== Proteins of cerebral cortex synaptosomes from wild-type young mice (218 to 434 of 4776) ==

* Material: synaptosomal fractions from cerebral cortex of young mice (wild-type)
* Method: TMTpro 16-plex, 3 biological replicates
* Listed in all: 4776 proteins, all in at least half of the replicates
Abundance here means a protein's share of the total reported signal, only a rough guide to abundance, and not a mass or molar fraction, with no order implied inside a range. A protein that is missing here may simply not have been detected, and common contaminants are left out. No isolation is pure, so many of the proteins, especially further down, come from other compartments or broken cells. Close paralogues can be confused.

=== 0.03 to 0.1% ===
gene	accession	name	annotated_in
Aak1	Q3UHJ0	AP2-associated protein kinase 1	cell membrane and membrane
Aars1	Q8BGQ7	Alanine--tRNA ligase, cytoplasmic	cytoplasm and nucleus
Acad9	Q8JZN5	Complex I assembly factor ACAD9, mitochondrial	mitochondrion
Acly	Q91V92	ATP-citrate synthase	cytoplasm and cytosol
Acot7	Q91V12	Cytosolic acyl coenzyme A thioester hydrolase	cytoplasm and cytosol
Acot9	Q9R0X4	Acyl-coenzyme A thioesterase 9, mitochondrial	mitochondrion
Acsbg1	Q99PU5	Long-chain-fatty-acid--CoA ligase ACSBG1	cytoplasm and cytoplasmic vesicle
Acta1	P68134	Actin, alpha skeletal muscle	cytoplasm and cytoskeleton
Actn2	Q9JI91	Alpha-actinin-2	cytoplasm and myofibril
Actr1a	P61164	Alpha-centractin	cytoplasm and cytoskeleton
Actr2	P61161	Actin-related protein 2	cytoplasm and cytoskeleton
Actr3	Q99JY9	Actin-related protein 3	cytoplasm and cytoskeleton
Add1	Q9QYC0	Alpha-adducin	cytoplasm and cytoskeleton
Add2	Q9QYB8	Beta-adducin	cytoplasm and cytoskeleton
Afg3l2	Q8JZQ2	Mitochondrial inner membrane m-AAA protease component AFG3L2	mitochondrion
Agap2	Q3UHD9	Arf-GAP with GTPase, ANK repeat and PH domain-containing protein 2	cytoplasm and nucleus
Agk	Q9ESW4	Acylglycerol kinase, mitochondrial	mitochondrion
Akap5	D3YVF0	A-kinase anchor protein 5	postsynaptic recycling endosome membrane and cell projection
Alb	P07724	Albumin	secreted
Alcam	Q61490	CD166 antigen	cell membrane and cell projection
Aldh1b1	Q9CZS1	Aldehyde dehydrogenase X, mitochondrial	mitochondrion
Aldh1l1/Aldh1l2	Q8R0Y6	Cytosolic 10-formyltetrahydrofolate dehydrogenase	cytoplasm and cytosol
Aldh2	P47738	Aldehyde dehydrogenase, mitochondrial	mitochondrion
Aldh6a1	Q9EQ20	Methylmalonate-semialdehyde/malonate-semialdehyde dehydrogenase [acylating], mitochondrial	mitochondrion
Ank3	G5E8K5	Ankyrin-3	cytoplasm and cytoskeleton
Anks1b	Q8BIZ1	Ankyrin repeat and sterile alpha motif domain-containing protein 1B	cytoplasm and nucleus
Ap3b2	Q9JME5	AP-3 complex subunit beta-2	cytoplasmic vesicle and clathrin-coated vesicle membrane
Ap3d1	O54774	AP-3 complex subunit delta-1	cytoplasm and Golgi
Arf1/Arf5	P84078	ADP-ribosylation factor 1	Golgi and synapse
Arf4/Arf1/Arf2/…	P61750	ADP-ribosylation factor 4	Golgi and membrane
Arpc1a	Q9R0Q6	Actin-related protein 2/3 complex subunit 1A	cytoplasm and cytoskeleton
Arpc2	Q9CVB6	Actin-related protein 2/3 complex subunit 2	cytoplasm and cytoskeleton
Atad3a	Q925I1	ATPase family AAA domain-containing protein 3A	mitochondrion
Atp1b2	P14231	Sodium/potassium-transporting ATPase subunit beta-2	cell membrane
Atp6v0d1	P51863	V-type proton ATPase subunit d 1	membrane and lysosome
Atp6v1h	Q8BVE3	V-type proton ATPase subunit H	cytoplasmic vesicle and clathrin-coated vesicle membrane
Atp8a1	P70704	Phospholipid-transporting ATPase IA	cytoplasmic vesicle and secretory vesicle
Auh	Q9JLZ3	Methylglutaconyl-CoA hydratase, mitochondrial	mitochondrion
Bin1	O08539	Myc box-dependent-interacting protein 1	nucleus and cytoplasm
Cadm2	Q8BLQ9	Cell adhesion molecule 2	cell membrane and synapse
Cadm3	Q99N28	Cell adhesion molecule 3	cell membrane and cell junction
Cadps	Q80TJ1	Calcium-dependent secretion activator 1	synapse and cytoplasmic vesicle
Camkv	Q3UHL1	CaM kinase-like vesicle-associated protein	cell membrane and cytoplasmic vesicle membrane
Cap1/Cap2	P40124	Adenylyl cyclase-associated protein 1	cell membrane
Cap2	Q9CYT6	Adenylyl cyclase-associated protein 2	cell membrane
Capzb	P47757	F-actin-capping protein subunit beta	cytoplasm and cytoskeleton
Cask	O70589	Peripheral plasma membrane protein CASK	nucleus and cytoplasm
Cct2	P80314	T-complex protein 1 subunit beta	cytoplasm
Cct3	P80318	T-complex protein 1 subunit gamma	cytoplasm
Cct4	P80315	T-complex protein 1 subunit delta	cytoplasm and melanosome
Cct5	P80316	T-complex protein 1 subunit epsilon	cytoplasm and cytoskeleton
Cct6a	P80317	T-complex protein 1 subunit zeta	cytoplasm
Cct7	P80313	T-complex protein 1 subunit eta	cytoplasm
Cct8	P42932	T-complex protein 1 subunit theta	cytoplasm and cytoskeleton
Cdc42	P60766	Cell division control protein 42 homolog	cell membrane and midbody
Cend1	Q9JKC6	Cell cycle exit and neuronal differentiation protein 1	membrane
Cfl1	P18760	Cofilin-1	nucleus and cytoplasm
Ckap4	Q8BMK4	Cytoskeleton-associated protein 4	endoplasmic reticulum and cell membrane
Ckap5	A2AGT5	Cytoskeleton-associated protein 5	cytoplasm and cytoskeleton
Clasp1/Clasp2	Q80TV8	CLIP-associating protein 1	cytoplasm and cytoskeleton
Clasp2	Q8BRT1	CLIP-associating protein 2	cytoplasm and cytoskeleton
Coro1a	O89053	Coronin-1A	cytoplasm and cytoskeleton
Ctnnd2	O35927	Catenin delta-2	nucleus and cell junction
Cttn	Q60598	Src substrate cortactin	cytoplasm and cytoskeleton
Cyfip1/Cyfip2	Q7TMB8	Cytoplasmic FMR1-interacting protein 1	cytoplasm and perinuclear region
Cyfip2	Q5SQX6	Cytoplasmic FMR1-interacting protein 2	cytoplasm and nucleus
Dbn1	Q9QXS6	Drebrin	cytoplasm and cell projection
Dctn2	Q99KJ8	Dynactin subunit 2	cytoplasm and cytoskeleton
Dlg1/Dlg4	Q811D0	Disks large homolog 1	cell membrane and basolateral cell membrane
Dlg2	Q91XM9	Disks large homolog 2	cell membrane and postsynaptic density
Dlg3	P70175	Disks large homolog 3	
Dlg4	Q62108	Disks large homolog 4	cell membrane and postsynaptic density
Dnajc6	Q80TZ3	Auxilin	cytoplasmic vesicle and clathrin-coated vesicle
Dnm1l	Q8K1M6	Dynamin-1-like protein	cytoplasm and cytosol
Dnm3	Q8BZ98	Dynamin-3	cytoplasm and cytoskeleton
Dpp6	Q9Z218	A-type potassium channel modulatory protein DPP6	cell membrane
Dpysl4	O35098	Dihydropyrimidinase-related protein 4	cytoplasm
Echs1	Q8BH95	Enoyl-CoA hydratase, mitochondrial	mitochondrion
Eef1a2	P62631	Elongation factor 1-alpha 2	endoplasmic reticulum
Eef1g	Q9D8N0	Elongation factor 1-gamma	
Eno2	P17183	Gamma-enolase	cytoplasm and cell membrane
Erc2/Erc1	Q6PH08	ERC protein 2	cytoplasm and synapse
Etfb	Q9DCW4	Electron transfer flavoprotein subunit beta	mitochondrion
Flot2	Q60634	Flotillin-2	cell membrane and membrane
Fscn1	Q61553	Fascin	cytoplasm and cytosol
Gatd3	Q9D172	Glutamine amidotransferase-like class 1 domain-containing protein 3, mitochondrial	mitochondrion
Gda	Q9R111	Guanine deaminase	
Gdi2	Q61598	Rab GDP dissociation inhibitor beta	cytoplasm and membrane
Gna11/Gnaq	P21278	Guanine nucleotide-binding protein subunit alpha-11	cell membrane and cytoplasm
Gnb4/Gnb1/Gnb2	P29387	Guanine nucleotide-binding protein subunit beta-4	
Gpm6a	P35802	Neuronal membrane glycoprotein M6-a	cell membrane and cell projection
Gpm6b	P35803	Neuronal membrane glycoprotein M6-b	membrane and cell membrane
Gpr158	Q8C419	Metabotropic glycine receptor	cell membrane and postsynaptic cell membrane
Gria1	P23818	Glutamate receptor 1	cell membrane and endoplasmic reticulum
Grin1	P35438	Glutamate receptor ionotropic, NMDA 1	cell membrane and postsynaptic cell membrane
Grin2b	Q01097	Glutamate receptor ionotropic, NMDA 2B	cell membrane and postsynaptic cell membrane
Grm3	Q9QYS2	Metabotropic glutamate receptor 3	cell membrane
Gstm1	P10649	Glutathione S-transferase Mu 1	cytoplasm
Homer1	Q9Z2Y3	Homer protein homolog 1	cytoplasm and postsynaptic density
Hpcal4/Vsnl1	Q8BGZ1	Hippocalcin-like protein 4	
Hspa12a	Q8K0U4	Heat shock 70 kDa protein 12A	cytoplasm and nucleus
Hyou1	Q9JKR6	Hypoxia up-regulated protein 1	endoplasmic reticulum
Idh2	P54071	Isocitrate dehydrogenase [NADP], mitochondrial	mitochondrion
Idh3g	P70404	Isocitrate dehydrogenase [NAD] subunit gamma 1, mitochondrial	mitochondrion
Iqsec1	Q8R0S2	IQ motif and SEC7 domain-containing protein 1	cytoplasm and nucleus
Kalrn/Trio	A2CG49	Kalirin	cytoplasm and cytoskeleton
Kif2a	P28740	Kinesin-like protein KIF2A	cytoplasm and cytoskeleton
Ktn1	Q61595	Kinectin	endoplasmic reticulum
Ldha	P06151	L-lactate dehydrogenase A chain	cytoplasm
Lonp1	Q8CGK3	Lon protease homolog, mitochondrial	mitochondrion
Lrp1	Q91ZX7	Prolow-density lipoprotein receptor-related protein 1	cell membrane and membrane
Lrrc7	Q80TE7	Leucine-rich repeat-containing protein 7	cytoplasm and postsynaptic density
Lsamp	Q8BLK3	Limbic system-associated membrane protein	cell membrane
Mapt	P10637	Microtubule-associated protein tau	cytoplasm and cytosol
Marcks	P26645	Myristoylated alanine-rich C-kinase substrate	cell membrane and cytoplasm
Mbp	P04370	Myelin basic protein	myelin membrane and cytoplasm
Mcu	Q3UMR5	Calcium uniporter protein, mitochondrial	mitochondrion
Mical3	Q8CJ19	[F-actin]-monooxygenase MICAL3	cytoplasm and cell cortex
Mpp2	Q9WV34	MAGUK p55 subfamily member 2	cell projection and dendrite
Mtarc2	Q922Q1	Mitochondrial amidoxime reducing component 2	mitochondrion and peroxisome
Mtcl3	Q6NZL0	Microtubule cross-linking factor 3	membrane
Mtco2	P00405	Cytochrome c oxidase subunit 2	mitochondrion
Mtdh	Q80WJ7	Protein LYRIC	endoplasmic reticulum and nucleus
Mthfd1l	Q3V3R1	Monofunctional C1-tetrahydrofolate synthase, mitochondrial	mitochondrion
Napg	Q9CWZ7	Gamma-soluble NSF attachment protein	membrane and Golgi
Ncam2	O35136	Neural cell adhesion molecule 2	cell membrane
Ncdn	Q9Z0E0	Neurochondrin	cytoplasm and cytosol
Ncl	P09405	Nucleolin	nucleus and nucleolus
Ndrg2	Q9QYG0	Protein NDRG2	cytoplasm and perinuclear region
Ndufa13	Q9ERS2	NADH dehydrogenase [ubiquinone] 1 alpha subcomplex subunit 13	mitochondrion and nucleus
Ndufa4	Q62425	Cytochrome c oxidase subunit NDUFA4	mitochondrion
Nfasc	Q810U3	Neurofascin	cell membrane
Ngef	Q8CHT1	Ephexin-1	cytoplasm and membrane
Nme2/Nme1	Q01768	Nucleoside diphosphate kinase B	cytoplasm and cell projection
Nomo1	Q6GQT9	BOS complex subunit NOMO1	endoplasmic reticulum
Npepps	Q11011	Puromycin-sensitive aminopeptidase	cytoplasm and cytosol
Nrcam	Q810U4	Neuronal cell adhesion molecule	cell membrane and cell projection
Nrxn1	Q9CS84	Neurexin-1	presynaptic cell membrane
Nrxn3/Nrxn1	Q6P9K9	Neurexin-3	presynaptic cell membrane
Ntm	Q99PJ0	Neurotrimin	cell membrane
Oxr1	Q4KMM3	Oxidation resistance protein 1	mitochondrion and nucleus
Pabpc1	P29341	Polyadenylate-binding protein 1	cytoplasm and stress granule
Palm	Q9Z0P4	Paralemmin-1	cell membrane and cell projection
Pde2a	Q922S4	cGMP-dependent 3',5'-cyclic phosphodiesterase	cytoplasm and mitochondrion
Pdia4	P08003	Protein disulfide-isomerase A4	endoplasmic reticulum and melanosome
Pfkl	P12382	ATP-dependent 6-phosphofructokinase, liver type	cytoplasm
Pfkp	Q9WUA3	ATP-dependent 6-phosphofructokinase, platelet type	cytoplasm
Pfn2	Q9JJV2	Profilin-2	cytoplasm and cytoskeleton
Pgam1	Q9DBJ1	Phosphoglycerate mutase 1	
Phb1	P67778	Prohibitin 1	mitochondrion and nucleus
Pi4ka	E9Q3L2	Phosphatidylinositol 4-kinase alpha	cytoplasm and cell membrane
Plp1	P60202	Myelin proteolipid protein	cell membrane and myelin membrane
Plxna4	Q80UG2	Plexin-A4	cell membrane
Por	P37040	NADPH--cytochrome P450 reductase	endoplasmic reticulum
Ppfia3	P60469	Liprin-alpha-3	cytoplasm and cytoplasmic vesicle
Ppib/Ppia/Ppih	P24369	Peptidyl-prolyl cis-trans isomerase B	endoplasmic reticulum and melanosome
Prdx1	P35700	Peroxiredoxin-1	cytoplasm
Prdx2	Q61171	Peroxiredoxin-2	cytoplasm
Prdx5	P99029	Peroxiredoxin-5, mitochondrial	mitochondrion and cytoplasm
Prkaca	P05132	cAMP-dependent protein kinase catalytic subunit alpha	cytoplasm and cell membrane
Prkcg	P63318	Protein kinase C gamma type	cytoplasm and perinuclear region
Psd3	Q2PFD7	PH and SEC7 domain-containing protein 3	cell membrane and cell projection
Ptprs/Ptprd	B0V2N1	Receptor-type tyrosine-protein phosphatase S	cell membrane and cell projection
Ptprz1	B9EKR1	Receptor-type tyrosine-protein phosphatase zeta	cell membrane and secreted
Pygb	Q8CI94	Glycogen phosphorylase, brain form	
Rab14	Q91V41	Ras-related protein Rab-14	recycling endosome and early endosome membrane
Rab2a/Rab2b	P53994	Ras-related protein Rab-2A	endoplasmic reticulum and melanosome
Rab6b/Rab6a	P61294	Ras-related protein Rab-6B	Golgi and endoplasmic reticulum
Rac1	P63001	Ras-related C3 botulinum toxin substrate 1	cell membrane and melanosome
Rap1b	Q99JI6	Ras-related protein Rap-1b	cell membrane and cytoplasm
Rap1gds1	E9Q912	Rap1 GTPase-GDP dissociation stimulator 1	cytoplasm and cytosol
Rhoa	Q9QUI0	Transforming protein RhoA	cell membrane and cytoplasm
Rims1/Rims2	Q99NE5	Regulating synaptic membrane exocytosis protein 1	cell membrane and synapse
Rock2	P70336	Rho-associated protein kinase 2	cytoplasm and cell membrane
Rph3a	P47708	Rabphilin-3A	cytoplasmic vesicle and secretory vesicle
Rpl4	Q9D8E6	Large ribosomal subunit protein uL4	cytoplasm
Rpl6	P47911	Large ribosomal subunit protein eL6	cytoplasm and cytosol
Rpn1	Q91YQ5	Dolichyl-diphosphooligosaccharide--protein glycosyltransferase subunit 1	endoplasmic reticulum
Rrbp1	Q99PL5	Ribosome-binding protein 1	endoplasmic reticulum
Rtn1	Q8K0T0	Reticulon-1	endoplasmic reticulum and Golgi
Samm50	Q8BGH2	Sorting and assembly machinery component 50 homolog	mitochondrion and cytoplasm
Scn2a/Scn3a	B1AWN6	Sodium channel protein type 2 subunit alpha	cell membrane
Septin3	Q9Z1S5	Neuronal-specific septin-3	cytoplasm and cytoskeleton
Septin8/Septin11	Q8CHH9	Septin-8	cytoplasm and cytoskeleton
Sfxn3	Q91V61	Sideroflexin-3	mitochondrion
Sgip1	Q8VD37	SH3-containing GRB2-like protein 3-interacting protein 1	membrane and clathrin-coated pit
Shank1	D3YZU1	SH3 and multiple ankyrin repeat domains protein 1	cytoplasm and synapse
Sirpa	P97797	Tyrosine-protein phosphatase non-receptor type substrate 1	membrane
Sirt2	Q8VDQ8	NAD-dependent protein deacetylase sirtuin-2	nucleus and cytoplasm
Slc25a11	Q9CR62	Mitochondrial 2-oxoglutarate/malate carrier protein	mitochondrion
Slc25a22	Q9D6M3	Mitochondrial glutamate carrier 1	mitochondrion
Slc4a4	O88343	Electrogenic sodium bicarbonate cotransporter 1	basolateral cell membrane and cell membrane
Slc8a1	P70414	Sodium/calcium exchanger 1	cell membrane
Sncb/Snca	Q91ZZ3	Beta-synuclein	cytoplasm
Snd1	Q78PY7	Staphylococcal nuclease domain-containing protein 1	cytoplasm and nucleus
Sptb	P15508	Spectrin beta chain, erythrocytic	cytoplasm and cytoskeleton
Stx1a	O35526	Syntaxin-1A	cytoplasmic vesicle and secretory vesicle
Sv2b	Q8BG39	Synaptic vesicle glycoprotein 2B	cytoplasmic vesicle and secretory vesicle
Syne1	Q6ZWR6	Nesprin-1	nucleus and cytoplasm
Syp	Q62277	Synaptophysin	cytoplasmic vesicle and secretory vesicle
Syt2/Syt1	P46097	Synaptotagmin-2	cytoplasmic vesicle and secretory vesicle
Tcp1	P11983	T-complex protein 1 subunit alpha	cytoplasm and cytosol
Tnr	Q8BYI9	Tenascin-R	secreted and extracellular space
Tpp2	Q64514	Tripeptidyl-peptidase 2	cytoplasm and nucleus
Trio	Q0KL02	Triple functional domain protein	cytoplasm and cell projection
Tuba4a	P68368	Tubulin alpha-4A chain	cytoplasm and cytoskeleton
Tubb3/Tubb6	Q9ERD7	Tubulin beta-3 chain	cytoplasm and cytoskeleton
Uchl1	Q9R0P9	Ubiquitin carboxyl-terminal hydrolase isozyme L1	cytoplasm and endoplasmic reticulum
Unc13a	Q4KUS2	Protein unc-13 homolog A	cytoplasm and cell membrane
Uqcrc1	Q9CZ13	Cytochrome b-c1 complex subunit 1, mitochondrial	mitochondrion
Uqcrfs1	Q9CR68	Cytochrome b-c1 complex subunit Rieske, mitochondrial	mitochondrion
Usp5	P56399	Ubiquitin carboxyl-terminal hydrolase 5	cytoplasm and stress granule
Vapa	Q9WV55	Vesicle-associated membrane protein-associated protein A	endoplasmic reticulum and cell membrane
Vapb/Vapa	Q9QY76	Vesicle-associated membrane protein-associated protein B	endoplasmic reticulum
Vsnl1	P62761	Visinin-like protein 1	
Wdr1	O88342	WD repeat-containing protein 1	cytoplasm and cytoskeleton
Ywhaq	P68254	14-3-3 protein theta	cytoplasm